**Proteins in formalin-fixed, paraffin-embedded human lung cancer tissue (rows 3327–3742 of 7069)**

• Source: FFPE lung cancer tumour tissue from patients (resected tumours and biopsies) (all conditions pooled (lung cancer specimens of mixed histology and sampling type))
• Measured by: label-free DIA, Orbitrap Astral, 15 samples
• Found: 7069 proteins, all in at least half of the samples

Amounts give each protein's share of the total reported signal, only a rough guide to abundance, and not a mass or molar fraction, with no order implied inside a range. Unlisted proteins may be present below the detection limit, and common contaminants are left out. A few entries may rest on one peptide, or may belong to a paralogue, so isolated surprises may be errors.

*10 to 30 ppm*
AASDHPPT (L-aminoadipate-semialdehyde dehydrogenase-phosphopantetheinyl transferase) [Q9NRN7]; ABCD1 (ATP-binding cassette sub-family D member 1) [P33897]; ABHD12 (Lysophosphatidylserine lipase ABHD12) [Q8N2K0]; ACAD8 (Isobutyryl-CoA dehydrogenase, mitochondrial) [Q9UKU7]; ACE (Angiotensin-converting enzyme) [P12821]; ACP5 (Tartrate-resistant acid phosphatase type 5) [P13686]; ACSL4 (Long-chain-fatty-acid--CoA ligase 4) [O60488]; ACSM3 (Acyl-coenzyme A synthetase ACSM3, mitochondrial) [Q53FZ2]; ACTR1B (Beta-centractin) [P42025]; ACTR8 (Actin-related protein 8) [Q9H981]; ADPGK (ADP-dependent glucokinase) [Q9BRR6]; ADRM1 (Proteasomal ubiquitin receptor ADRM1) [Q16186]; AFDN (Afadin) [P55196]; AGL (Glycogen debranching enzyme) [P35573]; AGO1 (Protein argonaute-1) [Q9UL18]; AGPAT5 (1-acyl-sn-glycerol-3-phosphate acyltransferase epsilon) [Q9NUQ2]; AGTRAP (Type-1 angiotensin II receptor-associated protein) [Q6RW13]; AHSP (Alpha-hemoglobin-stabilizing protein) [Q9NZD4]; AIDA (Axin interactor, dorsalization-associated protein) [Q96BJ3].
AKAP13 (A-kinase anchor protein 13) [Q12802]; AKT1 (RAC-alpha serine/threonine-protein kinase) [P31749]; ANK3 (Ankyrin-3) [Q12955]; ANKRD22 (Ankyrin repeat domain-containing protein 22) [Q5VYY1]; ANO1 (Anoctamin-1) [Q5XXA6]; ANPEP (Aminopeptidase N) [P15144]; AP3M1 (AP-3 complex subunit mu-1) [Q9Y2T2]; AP3M2 (AP-3 complex subunit mu-2) [P53677]; APAF1 (Apoptotic protease-activating factor 1) [O14727]; APOM (Apolipoprotein M) [O95445]; APOO (MICOS complex subunit MIC26) [Q9BUR5]; ARHGAP10 (Rho GTPase-activating protein 10) [A1A4S6]; ARHGAP9 (Rho GTPase-activating protein 9) [Q9BRR9]; ARIH1 (E3 ubiquitin-protein ligase ARIH1) [Q9Y4X5]; ARRB1 (Beta-arrestin-1) [P49407]; ATAD1 (Outer mitochondrial transmembrane helix translocase) [Q8NBU5]; ATP11A (Phospholipid-transporting ATPase IH) [P98196]; ATP2B1 (Plasma membrane calcium-transporting ATPase 1) [P20020]; ATP6V0C (V-type proton ATPase 16 kDa proteolipid subunit c) [P27449].
ATXN2L (Ataxin-2-like protein) [Q8WWM7]; AUP1 (Lipid droplet-regulating VLDL assembly factor AUP1) [Q9Y679]; B3GALT6 (Beta-1,3-galactosyltransferase 6) [Q96L58]; BAZ1B (Tyrosine-protein kinase BAZ1B) [Q9UIG0]; BCAR1 (Breast cancer anti-estrogen resistance protein 1) [P56945]; BCAS2 (Pre-mRNA-splicing factor SPF27) [O75934]; BCAT1 (Branched-chain-amino-acid aminotransferase, cytosolic) [P54687]; BDH1 (D-beta-hydroxybutyrate dehydrogenase, mitochondrial) [Q02338]; BIN2 (Bridging integrator 2) [Q9UBW5]; BLMH (Bleomycin hydrolase) [Q13867]; BLOC1S3 (Biogenesis of lysosome-related organelles complex 1 subunit 3) [Q6QNY0]; BRAT1 (Integrator complex assembly factor BRAT1) [Q6PJG6]; BZW2 (eIF5-mimic protein 1) [Q9Y6E2]; C12orf4 (chromosome 12 open reading frame 4); C2CD2L (Phospholipid transfer protein C2CD2L) [O14523]; C7 (Complement component C7) [P10643]; C8orf33 (UPF0488 protein C8orf33) [Q9H7E9]; CABIN1 (Calcineurin-binding protein cabin-1) [Q9Y6J0]; CACNA2D2 (Voltage-dependent calcium channel subunit alpha-2/delta-2) [Q9NY47].
CAMK2G (Calcium/calmodulin-dependent protein kinase type II subunit gamma) [Q13555]; CASP4 (Caspase-4) [P49662]; CBLB (E3 ubiquitin-protein ligase CBL-B) [Q13191]; CBX7 (Chromobox protein homolog 7) [O95931]; CCDC127 (Coiled-coil domain-containing protein 127) [Q96BQ5]; CCDC25 (Coiled-coil domain-containing protein 25) [Q86WR0]; CD38 (ADP-ribosyl cyclase/cyclic ADP-ribose hydrolase 1) [P28907]; CD81 (CD81 antigen) [P60033]; CDC42EP1 (Cdc42 effector protein 1) [Q00587]; CDH23 (Cadherin-23) [Q9H251]; CEACAM5 (Cell adhesion molecule CEACAM5) [P06731]; CEP250 (Centrosome-associated protein CEP250) [Q9BV73]; CFH (Complement factor H) [P08603]; CHD1L (Chromodomain-helicase-DNA-binding protein 1-like) [Q86WJ1]; CHD4 (Chromodomain-helicase-DNA-binding protein 4) [Q14839]; CHDH (Choline dehydrogenase, mitochondrial) [Q8NE62]; CHERP (Calcium homeostasis endoplasmic reticulum protein) [Q8IWX8]; CHMP4A (Charged multivesicular body protein 4a) [Q9BY43]; CIAO1 (Probable cytosolic iron-sulfur protein assembly protein CIAO1) [O76071].
CISD3 (CDGSH iron-sulfur domain-containing protein 3, mitochondrial) [P0C7P0]; CLEC11A (C-type lectin domain family 11 member A) [Q9Y240]; CLP1 (Polyribonucleotide 5'-hydroxyl-kinase Clp1) [Q92989]; CNOT7 (CCR4-NOT transcription complex subunit 7) [Q9UIV1]; CNPY2 (Protein canopy homolog 2) [Q9Y2B0]; COL17A1 (Collagen alpha-1(XVII) chain) [Q9UMD9]; COMMD5 (COMM domain-containing protein 5) [Q9GZQ3]; COMP (Cartilage oligomeric matrix protein) [P49747]; COX19 (Cytochrome c oxidase assembly protein COX19) [Q49B96]; CPSF1 (Cleavage and polyadenylation specificity factor subunit 1) [Q10570]; CPSF3 (Cleavage and polyadenylation specificity factor subunit 3) [Q9UKF6]; CRELD2 (Protein disulfide isomerase CRELD2) [Q6UXH1]; CRMP1 (Dihydropyrimidinase-related protein 1) [Q14194]; CRYM (Ketimine reductase mu-crystallin) [Q14894]; CTHRC1 (Collagen triple helix repeat-containing protein 1) [Q96CG8]; CTPS1 (CTP synthase 1) [P17812]; CTU2 (Cytoplasmic tRNA 2-thiolation protein 2) [Q2VPK5]; CUL2 (Cullin-2) [Q13617]; CUTC (Copper homeostasis protein cutC homolog) [Q9NTM9].
CWF19L1 (CWF19-like protein 1) [Q69YN2]; CYRIA (CYFIP-related Rac1 interactor A) [Q9H0Q0]; CYTH1 (Cytohesin-1) [Q15438]; CYTH3 (Cytohesin-3) [O43739]; DARS2 (Aspartate--tRNA ligase, mitochondrial) [Q6PI48]; DAZAP1 (DAZ-associated protein 1) [Q96EP5]; DCUN1D5 (DCN1-like protein 5) [Q9BTE7]; DDB2 (DNA damage-binding protein 2) [Q92466]; DDX39A (ATP-dependent RNA helicase DDX39A) [O00148]; DERPC (Decreased expression in renal and prostate cancer protein) [P0CG12]; DGKA (Diacylglycerol kinase alpha) [P23743]; DHX37 (Probable ATP-dependent RNA helicase DHX37) [Q8IY37]; DHX8 (ATP-dependent RNA helicase DHX8) [Q14562]; DIAPH2 (Protein diaphanous homolog 2) [O60879]; DIMT1 (Dimethyladenosine transferase) [Q9UNQ2]; DNAH11 (Dynein axonemal heavy chain 11) [Q96DT5]; DNAJB2 (DnaJ homolog subfamily B member 2) [P25686]; DNAJC7 (DnaJ homolog subfamily C member 7) [Q99615]; DOCK7 (Dedicator of cytokinesis protein 7) [Q96N67].
DPH2 (2-(3-amino-3-carboxypropyl)histidine synthase subunit 2) [Q9BQC3]; DPYD (Dihydropyrimidine dehydrogenase [NADP(+)]) [Q12882]; DPYSL4 (Dihydropyrimidinase-related protein 4) [O14531]; DSG2 (Desmoglein-2) [Q14126]; DST (Dystonin) [Q03001]; DTNBP1 (Dysbindin) [Q96EV8]; DTX3L (E3 ubiquitin-protein ligase DTX3L) [Q8TDB6]; DYSF (Dysferlin) [O75923]; EARS2 (Nondiscriminating glutamyl-tRNA synthetase EARS2, mitochondrial) [Q5JPH6]; ECE1 (Endothelin-converting enzyme 1) [P42892]; ECI2 (Enoyl-CoA delta isomerase 2) [O75521]; EFR3A (Protein EFR3 homolog A) [Q14156]; EHHADH (Peroxisomal bifunctional enzyme) [Q08426]; EIF5B (Eukaryotic translation initiation factor 5B) [O60841]; ELMOD2 (ELMO domain-containing protein 2) [Q8IZ81]; EMC1 (ER membrane protein complex subunit 1) [Q8N766]; ENY2 (Transcription and mRNA export factor ENY2) [Q9NPA8]; EPB41L5 (Band 4.1-like protein 5) [Q9HCM4]; EPS8L2 (Epidermal growth factor receptor kinase substrate 8-like protein 2) [Q9H6S3].
ETV6 (Transcription factor ETV6) [P41212]; EXOSC7 (Exosome complex component RRP42) [Q15024]; FABP3 (Fatty acid-binding protein, heart) [P05413]; FAM180A (Protein FAM180A) [Q6UWF9]; FBRSL1 (Fibrosin-1-like protein) [Q9HCM7]; FHOD1 (FH1/FH2 domain-containing protein 1) [Q9Y613]; FIBP (Acidic fibroblast growth factor intracellular-binding protein) [O43427]; FNBP1 (Formin-binding protein 1) [Q96RU3]; FOLR2 (Folate receptor beta) [P14207]; FRG1 (Protein FRG1) [Q14331]; FUT11 (GDP-fucose protein O-fucosyltransferase 4) [Q495W5]; GALNT12 (Polypeptide N-acetylgalactosaminyltransferase 12) [Q8IXK2]; GAPVD1 (GTPase-activating protein and VPS9 domain-containing protein 1) [Q14C86]; GEMIN8 (Gem-associated protein 8) [Q9NWZ8]; GHDC (GH3 domain-containing protein) [Q8N2G8]; GIMAP1 (GTPase IMAP family member 1) [Q8WWP7]; GIMAP7 (GTPase IMAP family member 7) [Q8NHV1]; GLCE (D-glucuronyl C5-epimerase) [O94923]; GLRX5 (Glutaredoxin-related protein 5, mitochondrial) [Q86SX6].
GLYR1 (Cytokine-like nuclear factor N-PAC) [Q49A26]; GMIP (GEM-interacting protein) [Q9P107]; GNL1 (Guanine nucleotide-binding protein-like 1) [P36915]; GNL2 (Nucleolar GTP-binding protein 2) [Q13823]; GOLM2 (Protein GOLM2) [Q6P4E1]; GOLPH3L (Golgi phosphoprotein 3-like) [Q9H4A5]; GORAB (RAB6-interacting golgin) [Q5T7V8]; GP1BA (Platelet glycoprotein Ib alpha chain) [P07359]; GPCPD1 (Glycerophosphocholine phosphodiesterase GPCPD1) [Q9NPB8]; GPS1 (COP9 signalosome complex subunit 1) [Q13098]; GPSM1 (G-protein-signaling modulator 1) [Q86YR5]; GRAMD4 (GRAM domain-containing protein 4) [Q6IC98]; GSDMD (Gasdermin-D) [P57764]; GSE1 (Genetic suppressor element 1) [Q14687]; GSTA2 (Glutathione S-transferase A2) [P09210]; GTF2A1 (Transcription initiation factor IIA subunit 1) [P52655]; GTF2F2 (General transcription factor IIF subunit 2) [P13984]; HCK (Tyrosine-protein kinase HCK) [P08631]; HDAC7 (Histone deacetylase 7) [Q8WUI4].
HDGFL2 (Hepatoma-derived growth factor-related protein 2) [Q7Z4V5]; HDHD2 (Haloacid dehalogenase-like hydrolase domain-containing protein 2) [Q9H0R4]; HERPUD1 (Homocysteine-responsive endoplasmic reticulum-resident ubiquitin-like domain member 1 protein) [Q15011]; HLA-C (HLA class I histocompatibility antigen, C alpha chain) [P10321]; HLA-F (HLA class I histocompatibility antigen, alpha chain F) [P30511]; HMBS (Porphobilinogen deaminase) [P08397]; HMGCS1 (Hydroxymethylglutaryl-CoA synthase, cytoplasmic) [Q01581]; HOOK3 (Protein Hook homolog 3) [Q86VS8]; HPF1 (Histone PARylation factor 1) [Q9NWY4]; HPR (Haptoglobin-related protein) [P00739]; HSD17B8 ((3R)-3-hydroxyacyl-CoA dehydrogenase) [Q92506]; HSPA2 (Heat shock-related 70 kDa protein 2) [P54652]; IFI35 (Interferon-induced 35 kDa protein) [P80217]; IFIT3 (Interferon-induced protein with tetratricopeptide repeats 3) [O14879]; IGBP1 (Immunoglobulin-binding protein 1) [P78318]; IGF2R (Cation-independent mannose-6-phosphate receptor) [P11717]; IGHV3OR16-12 (immunoglobulin heavy variable 3/OR16-12 (non-functional)); INPP4A (Inositol polyphosphate-4-phosphatase type I A) [Q96PE3]; IQGAP2 (Ras GTPase-activating-like protein IQGAP2) [Q13576].
ISG20 (Interferon-stimulated gene 20 kDa protein) [Q96AZ6]; ISYNA1 (Inositol-3-phosphate synthase 1) [Q9NPH2]; ITPK1 (Inositol-tetrakisphosphate 1-kinase) [Q13572]; ITPR2 (Inositol 1,4,5-trisphosphate-gated calcium channel ITPR2) [Q14571]; KDM1A (Lysine-specific histone demethylase 1A) [O60341]; KIAA2013 (Uncharacterized protein KIAA2013) [Q8IYS2]; KLK10 (Kallikrein-10) [O43240]; LAMTOR2 (Ragulator complex protein LAMTOR2) [Q9Y2Q5]; LANCL2 (LanC-like protein 2) [Q9NS86]; LCLAT1 (Lysocardiolipin acyltransferase 1) [Q6UWP7]; LUC7L3 (Luc7-like protein 3) [O95232]; MARK2 (Serine/threonine-protein kinase MARK2) [Q7KZI7]; MCM2 (DNA replication licensing factor MCM2) [P49736]; MCM3 (DNA replication licensing factor MCM3) [P25205]; MCMBP (Mini-chromosome maintenance complex-binding protein) [Q9BTE3]; MCUR1 (Mitochondrial calcium uniporter regulator 1) [Q96AQ8]; MDC1 (Mediator of DNA damage checkpoint protein 1) [Q14676]; MED4 (Mediator of RNA polymerase II transcription subunit 4) [Q9NPJ6]; MEF2D (Myocyte-specific enhancer factor 2D) [Q14814].
METAP1 (Methionine aminopeptidase 1) [P53582]; METTL7A (methyltransferase like 7A); MGAT1 (Alpha-1,3-mannosyl-glycoprotein 2-beta-N-acetylglucosaminyltransferase) [P26572]; MGMT (Methylated-DNA--protein-cysteine methyltransferase) [P16455]; MICAL1 ([F-actin]-monooxygenase MICAL1) [Q8TDZ2]; MIPEP (Mitochondrial intermediate peptidase) [Q99797]; MIX23 (Protein MIX23) [Q4VC31]; MKI67 (Proliferation marker protein Ki-67) [P46013]; MMGT1 (ER membrane protein complex subunit 5) [Q8N4V1]; MOB2 (MOB kinase activator 2) [Q70IA6]; MORC2 (ATPase MORC2) [Q9Y6X9]; MOXD1 (DBH-like monooxygenase protein 1) [Q6UVY6]; MRPL1 (Large ribosomal subunit protein uL1m) [Q9BYD6]; MRPL38 (Large ribosomal subunit protein mL38) [Q96DV4]; MRPL39 (Large ribosomal subunit protein mL39) [Q9NYK5]; MRPL44 (Large ribosomal subunit protein mL44) [Q9H9J2]; MRPL45 (Large ribosomal subunit protein mL45) [Q9BRJ2]; MRPS12 (Small ribosomal subunit protein uS12m) [O15235]; MRPS5 (Small ribosomal subunit protein uS5m) [P82675].
MRRF (Ribosome-recycling factor, mitochondrial) [Q96E11]; MSRB3 (Methionine-R-sulfoxide reductase B3) [Q8IXL7]; MT-CO3 (Cytochrome c oxidase subunit 3) [P00414]; MTOR (Serine/threonine-protein kinase mTOR) [P42345]; MTRES1 (Mitochondrial transcription rescue factor 1) [Q9P0P8]; MVD (Diphosphomevalonate decarboxylase) [P53602]; MYADM (Myeloid-associated differentiation marker) [Q96S97]; MYO1E (Unconventional myosin-Ie) [Q12965]; MYO9B (Unconventional myosin-IXb) [Q13459]; NAGLU (Alpha-N-acetylglucosaminidase) [P54802]; NAXD (ATP-dependent (S)-NAD(P)H-hydrate dehydratase) [Q8IW45]; NCF2 (Neutrophil cytosol factor 2) [P19878]; NCK1 (SH2/SH3 adapter protein NCK1) [P16333]; NIF3L1 (NIF3-like protein 1) [Q9GZT8]; NLN (Neurolysin, mitochondrial) [Q9BYT8]; NOA1 (Nitric oxide-associated protein 1) [Q8NC60]; NOL6 (Nucleolar protein 6) [Q9H6R4]; NOL9 (Polynucleotide 5'-hydroxyl-kinase NOL9) [Q5SY16]; NOTCH3 (Neurogenic locus notch homolog protein 3) [Q9UM47].
NRAS (GTPase NRas) [P01111]; NRBP2 (Nuclear receptor-binding protein 2) [Q9NSY0]; NSRP1 (Nuclear speckle splicing regulatory protein 1) [Q9H0G5]; NT5E (5'-nucleotidase) [P21589]; NUMB (Protein numb homolog) [P49757]; NUP214 (Nuclear pore complex protein Nup214) [P35658]; NUP88 (Nuclear pore complex protein Nup88) [Q99567]; OARD1 (ADP-ribose glycohydrolase OARD1) [Q9Y530]; OBSL1 (Obscurin-like protein 1) [O75147]; OS9 (Protein OS-9) [Q13438]; PAIP2 (Polyadenylate-binding protein-interacting protein 2) [Q9BPZ3]; PARD3 (Partitioning defective 3 homolog) [Q8TEW0]; PARP10 (Protein mono-ADP-ribosyltransferase PARP10) [Q53GL7]; PARP4 (Protein mono-ADP-ribosyltransferase PARP4) [Q9UKK3]; PARP9 (Protein mono-ADP-ribosyltransferase PARP9) [Q8IXQ6]; PDCD4 (Programmed cell death protein 4) [Q53EL6]; PDS5A (Sister chromatid cohesion protein PDS5 homolog A) [Q29RF7]; PEX14 (Peroxisomal membrane protein PEX14) [O75381]; PFKFB3 (6-phosphofructo-2-kinase/fructose-2,6-bisphosphatase 3) [Q16875].
PFN2 (Profilin-2) [P35080]; PIGT (GPI-anchor transamidase component PIGT) [Q969N2]; PITPNM1 (Membrane-associated phosphatidylinositol transfer protein 1) [O00562]; PLAA (Phospholipase A-2-activating protein) [Q9Y263]; PLEKHA2 (Pleckstrin homology domain-containing family A member 2) [Q9HB19]; PLXNB2 (Plexin-B2) [O15031]; PNPLA6 (Patatin-like phospholipase domain-containing protein 6) [Q8IY17]; POLDIP2 (Polymerase delta-interacting protein 2) [Q9Y2S7]; POLR1A (DNA-directed RNA polymerase I subunit RPA1) [O95602]; POLR2K (DNA-directed RNA polymerases I, II, and III subunit RPABC4) [P53803]; POLR2L (DNA-directed RNA polymerases I, II, and III subunit RPABC5) [P62875]; POLR3A (DNA-directed RNA polymerase III subunit RPC1) [O14802]; PPHLN1 (Periphilin-1) [Q8NEY8]; PPIL3 (Peptidyl-prolyl cis-trans isomerase-like 3) [Q9H2H8]; PPIP5K2 (Inositol hexakisphosphate and diphosphoinositol-pentakisphosphate kinase 2) [O43314]; PPP4C (Serine/threonine-protein phosphatase 4 catalytic subunit) [P60510]; PRKCB (Protein kinase C beta type) [P05771]; PRKG1 (cGMP-dependent protein kinase 1) [Q13976]; PRNP (prion protein).
PRPF4 (U4/U6 small nuclear ribonucleoprotein Prp4) [O43172]; PRR15L (Proline-rich protein 15-like protein) [Q9BU68]; PSMG1 (Proteasome assembly chaperone 1) [O95456]; PTCD3 (Small ribosomal subunit protein mS39) [Q96EY7]; PXK (PX domain-containing protein kinase-like protein) [Q7Z7A4]; PYCR3 (Pyrroline-5-carboxylate reductase 3) [Q53H96]; RAB11FIP1 (Rab11 family-interacting protein 1) [Q6WKZ4]; RAB31 (Ras-related protein Rab-31) [Q13636]; RAB38 (Ras-related protein Rab-38) [P57729]; RAD50 (DNA repair protein RAD50) [Q92878]; RAI14 (Ankycorbin) [Q9P0K7]; RALBP1 (RalA-binding protein 1) [Q15311]; RAPGEF1 (Rap guanine nucleotide exchange factor 1) [Q13905]; RBM12 (RNA-binding protein 12) [Q9NTZ6]; RBM12B (RNA-binding protein 12B) [Q8IXT5]; RBM19 (Probable RNA-binding protein 19) [Q9Y4C8]; RBM22 (Pre-mRNA-splicing factor RBM22) [Q9NW64]; RBM27 (RNA-binding protein 27) [Q9P2N5]; RDH11 (Retinol dehydrogenase 11) [Q8TC12].
REPS1 (RalBP1-associated Eps domain-containing protein 1) [Q96D71]; RGCC (Regulator of cell cycle RGCC) [Q9H4X1]; RGS19 (Regulator of G-protein signaling 19) [P49795]; RILPL1 (RILP-like protein 1) [Q5EBL4]; RIPK1 (Receptor-interacting serine/threonine-protein kinase 1) [Q13546]; RNF5 (E3 ubiquitin-protein ligase RNF5) [Q99942]; RPL39 (Large ribosomal subunit protein eL39) [P62891]; RRAS2 (Ras-related protein R-Ras2) [P62070]; SAMD9 (Sterile alpha motif domain-containing protein 9) [Q5K651]; SCAF1 (Splicing factor, arginine/serine-rich 19) [Q9H7N4]; SDR16C5 (Epidermal retinol dehydrogenase 2) [Q8N3Y7]; SEL1L (Protein sel-1 homolog 1) [Q9UBV2]; SEPSECS (O-phosphoseryl-tRNA(Sec) selenium transferase) [Q9HD40]; SF3B4 (Splicing factor 3B subunit 4) [Q15427]; SF3B5 (Splicing factor 3B subunit 5) [Q9BWJ5]; SFRP2 (Secreted frizzled-related protein 2) [Q96HF1]; SHMT1 (Serine hydroxymethyltransferase, cytosolic) [P34896]; SIAE (Sialate O-acetylesterase) [Q9HAT2]; SIL1 (Nucleotide exchange factor SIL1) [Q9H173].
SIPA1L1 (Signal-induced proliferation-associated 1-like protein 1) [O43166]; SLC16A3 (Monocarboxylate transporter 4) [O15427]; SLC25A12 (Electrogenic aspartate/glutamate antiporter SLC25A12, mitochondrial) [O75746]; SLC27A4 (Long-chain fatty acid transport protein 4) [Q6P1M0]; SLC30A7 (Zinc transporter 7) [Q8NEW0]; SLC33A1 (Acetyl-coenzyme A transporter 1) [O00400]; SLC35B2 (Adenosine 3'-phospho 5'-phosphosulfate transporter 1) [Q8TB61]; SLC44A2 (Choline transporter-like protein 2) [Q8IWA5]; SLC4A2 (Anion exchange protein 2) [P04920]; SMARCD2 (SWI/SNF-related matrix-associated actin-dependent regulator of chromatin subfamily D member 2) [Q92925]; SNTB1 (Beta-1-syntrophin) [Q13884]; SNW1 (SNW domain-containing protein 1) [Q13573]; SNX30 (Sorting nexin-30) [Q5VWJ9]; SNX4 (Sorting nexin-4) [O95219]; SNX9 (Sorting nexin-9) [Q9Y5X1]; SORBS2 (Sorbin and SH3 domain-containing protein 2) [O94875]; SPATA20 (Spermatogenesis-associated protein 20) [Q8TB22]; SPECC1 (Cytospin-B) [Q5M775]; SPG11 (Spatacsin) [Q96JI7].
SPINT2 (Kunitz-type protease inhibitor 2) [O43291]; SPTBN4 (Spectrin beta chain, non-erythrocytic 4) [Q9H254]; SPTLC1 (Serine palmitoyltransferase 1) [O15269]; SRBD1 (S1 RNA-binding domain-containing protein 1) [Q8N5C6]; SRF (Serum response factor) [P11831]; SRFBP1 (Serum response factor-binding protein 1) [Q8NEF9]; SRP72 (Signal recognition particle subunit SRP72) [O76094]; SRPK2 (SRSF protein kinase 2) [P78362]; SS18 (Protein SSXT) [Q15532]; STARD7 (StAR-related lipid transfer protein 7, mitochondrial) [Q9NQZ5]; STAT2 (Signal transducer and activator of transcription 2) [P52630]; STAT5A (Signal transducer and activator of transcription 5A) [P42229]; STEEP1 (STING ER exit protein) [Q9H5V9]; STRBP (Spermatid perinuclear RNA-binding protein) [Q96SI9]; STRIP1 (Striatin-interacting protein 1) [Q5VSL9]; STX8 (Syntaxin-8) [Q9UNK0]; SUPT5H (Transcription elongation factor SPT5) [O00267]; SYNPO (Synaptopodin) [Q8N3V7]; TAB2 (TGF-beta-activated kinase 1 and MAP3K7-binding protein 2) [Q9NYJ8].
TACC1 (Transforming acidic coiled-coil-containing protein 1) [O75410]; TANC2 (Protein TANC2) [Q9HCD6]; TECPR1 (Tectonin beta-propeller repeat-containing protein 1) [Q7Z6L1]; TESC (Calcineurin B homologous protein 3) [Q96BS2]; TFEB (Transcription factor EB) [P19484]; TFRC (Transferrin receptor protein 1) [P02786]; TGFB1I1 (Transforming growth factor beta-1-induced transcript 1 protein) [O43294]; THG1L (Probable tRNA(His) guanylyltransferase) [Q9NWX6]; THOC5 (THO complex subunit 5) [Q13769]; TIMM29 (Mitochondrial import inner membrane translocase subunit Tim29) [Q9BSF4]; TJAP1 (Tight junction-associated protein 1) [Q5JTD0]; TM7SF2 (Delta(14)-sterol reductase TM7SF2) [O76062]; TMEM184C (Transmembrane protein 184C) [Q9NVA4]; TMEM33 (Transmembrane protein 33) [P57088]; TMEM97 (Sigma intracellular receptor 2) [Q5BJF2]; TNXB (Tenascin-X) [P22105]; TOR1A (Torsin-1A) [O14656]; TPMT (Thiopurine S-methyltransferase) [P51580]; TPR (Nucleoprotein TPR) [P12270].
TRADD (Tumor necrosis factor receptor type 1-associated DEATH domain protein) [Q15628]; TRAF3IP3 (TRAF3-interacting JNK-activating modulator) [Q9Y228]; TRAFD1 (TRAF-type zinc finger domain-containing protein 1) [O14545]; TRAPPC2L (Trafficking protein particle complex subunit 2-like protein) [Q9UL33]; TRIP12 (E3 ubiquitin-protein ligase TRIP12) [Q14669]; TSR3 (18S rRNA aminocarboxypropyltransferase) [Q9UJK0]; TTC38 (Tetratricopeptide repeat protein 38) [Q5R3I4]; UBE2Q1 (Ubiquitin-conjugating enzyme E2 Q1) [Q7Z7E8]; UBE2R2 (Ubiquitin-conjugating enzyme E2 R2) [Q712K3]; UBFD1 (Ubiquitin domain-containing protein UBFD1) [O14562]; UBL5 (Ubiquitin-like protein 5) [Q9BZL1]; UBR4 (E3 ubiquitin-protein ligase UBR4) [Q5T4S7]; UBTF (Nucleolar transcription factor 1) [P17480]; UHRF1BP1 (UHRF1 binding protein 1); UQCC2 (Ubiquinol-cytochrome c reductase complex assembly factor 2) [Q9BRT2]; UQCC3 (Ubiquinol-cytochrome-c reductase complex assembly factor 3) [Q6UW78]; UQCRH (Cytochrome b-c1 complex subunit 6, mitochondrial) [P07919]; UROD (Uroporphyrinogen decarboxylase) [P06132]; USP9X (Ubiquitin carboxyl-terminal hydrolase 9X) [Q93008].
VAV1 (Proto-oncogene vav) [P15498]; VNN1 (Pantetheinase) [O95497]; VPS11 (Vacuolar protein sorting-associated protein 11 homolog) [Q9H270]; VPS35L (VPS35 endosomal protein-sorting factor-like) [Q7Z3J2]; WAS (Actin nucleation-promoting factor WAS) [P42768]; WASHC5 (WASH complex subunit 5) [Q12768]; WBP4 (WW domain-binding protein 4) [O75554]; WDR13 (WD repeat-containing protein 13) [Q9H1Z4]; WDR44 (WD repeat-containing protein 44) [Q5JSH3]; WDTC1 (WD and tetratricopeptide repeats protein 1) [Q8N5D0]; WIPI1 (WD repeat domain phosphoinositide-interacting protein 1) [Q5MNZ9]; XPO6 (Exportin-6) [Q96QU8]; XRN2 (5'-3' exoribonuclease 2) [Q9H0D6]; XYLB (Xylulose kinase) [O75191]; YTHDF2 (YTH domain-containing family protein 2) [Q9Y5A9]; ZMYM2 (Zinc finger MYM-type protein 2) [Q9UBW7]; ZSCAN18 (Zinc finger and SCAN domain-containing protein 18) [Q8TBC5].